# PE 42:1

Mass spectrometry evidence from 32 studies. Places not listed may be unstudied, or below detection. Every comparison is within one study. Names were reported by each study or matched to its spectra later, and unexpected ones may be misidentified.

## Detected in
• liver (Mus musculus) — 4 studies
• sciatic nerve (Mus musculus) — 3 studies
• blood plasma (Mus musculus) — 2 studies
• kidney (Mus musculus) — 2 studies
• skeletal muscle (Mus musculus) — 2 studies
• eggs (Aedes albopictus) — 1 study
• HEK293 cells (Homo sapiens) — 1 study
• blood plasma (Homo sapiens) — 1 study
• Huh7 cells (Homo sapiens) — 1 study
• Huh-7 Lok cells (Homo sapiens) — 1 study
• GSC 8-11 cells (Homo sapiens) — 1 study
• skeletal muscle (Homo sapiens) — 1 study
• muscle (Homo sapiens) — 1 study
• BT-549 cells (Homo sapiens) — 1 study
• prostate (Homo sapiens) — 1 study
• 22Rv1 cells (Homo sapiens) — 1 study
• HCT116 cells (Homo sapiens) — 1 study
• HEK293T cells (Homo sapiens) — 1 study
• A375 cells (Homo sapiens) — 1 study
• MIA PaCa-2 cells (Homo sapiens) — 1 study
• retina (Mus musculus) — 1 study
• dorsal root ganglion (Mus musculus) — 1 study
• epididymal adipose tissue (Mus musculus) — 1 study
• cerebral cortex (Mus musculus) — 1 study
• cecum (Mus musculus) — 1 study
• cecum (Mus musculus with Bacteroides thetaiotaomicron) — 1 study
• lung airways (Mus musculus) — 1 study
• heart (Mus musculus) — 1 study
• mPDAC1 cells (Mus musculus) — 1 study
• pancreatic cancer cells (Mus musculus) — 1 study
• blood plasma (Rattus norvegicus) — 1 study
• distal colon (Rattus norvegicus) — 1 study
• colon (Rattus norvegicus) — 1 study
• intestinal neoplasm (Rattus norvegicus) — 1 study
• cultured cells (Trypanosoma brucei brucei) — 1 study

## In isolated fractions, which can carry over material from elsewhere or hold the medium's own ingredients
• skeletal muscle, mitochondria (Mus musculus) — 1 study

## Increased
• colon of rats; fish oil vs control: 1.6-fold (n=3)
• human HCT 116 colon carcinoma cells; outer layer of 3D spheroid vs 2D monolayer: 1.7-fold (n=4)
• liver of male C57BL/6J mice; aged (112 weeks) vs young (8 weeks): 3.9-fold (n=5)
• KrasG12D; Trp53-null mouse pancreatic ductal adenocarcinoma cells (mPDAC1) cultured in TIFM; lipid-depleted vs lipid-replete serum, in TIFM: 2.3-fold (n=3)

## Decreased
• cerebral cortex of male C57BL/6J mice; aged (112 weeks) vs young (8 weeks): 1.8-fold (n=5)
• heart of 75-day-old mice; high fat diet vs control diet, in CHCHD10 S55L heterozygous mice: 1.7-fold (n=8)
• heart of 75-day-old mice; high fat diet vs control diet, in wild-type mice: 2.7-fold (n=8)
• heart of 75-day-old mice; CHCHD10 S55L mutant vs wild type, both on control diet: 1.6-fold (n=8)
• mouse pancreatic ductal adenocarcinoma mPDAC1 cells cultured in RPMI; alpha-eleostearic acid (50 uM, 24 h) vs vehicle, in RPMI: 1.7-fold (n=3)
• mouse pancreatic ductal adenocarcinoma mPDAC1 cells cultured in tumor interstitial fluid medium (TIFM); alpha-eleostearic acid (50 uM, 24 h) vs vehicle, in TIFM: 1.9-fold (n=3)
• mouse pancreatic ductal adenocarcinoma mPDAC1 cells cultured in TIFM supplemented with arginine (1.149 mM); alpha-eleostearic acid (50 uM, 24 h) vs vehicle, in TIFM plus arginine: 2.1-fold (n=3)
• mouse mPDAC1 pancreatic cancer cells cultured in TIFM (tumor interstitial fluid medium); tung oil-BSA vs fatty acid-free BSA, cells in TIFM: 2.2-fold (n=3)
• KrasG12D; Trp53-null mouse pancreatic ductal adenocarcinoma cells (mPDAC1) cultured in TIFM supplemented with 1.149 mM arginine vs KrasG12D; Trp53-null mouse pancreatic ductal adenocarcinoma cells (mPDAC1) cultured in TIFM; arginine supplementation (1.149 mM) vs none, in TIFM with lipid-replete serum: 2.4-fold (n=3)